**ASTL, Metalloendopeptidase, Bos taurus [F1MP41]**

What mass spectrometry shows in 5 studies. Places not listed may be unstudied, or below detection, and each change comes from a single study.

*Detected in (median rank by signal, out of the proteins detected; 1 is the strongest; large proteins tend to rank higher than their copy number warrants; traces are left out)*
- oocytes; #51 of 700 (2 studies, 42 to 60)
- 4-6 cell embryo; #92 of 1600 (1 study)
- 8-12 cell embryo; #160 of 1600 (1 study)
- embryo; #270 of 1700 (1 study)
- blastocyst; #660 of 2200 (2 studies, 380 to 930)

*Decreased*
- blastocyst vs 8-12 cell stage, in pools of 4 in vivo-developed embryos from Holstein donor cows: 2.4x (n=4)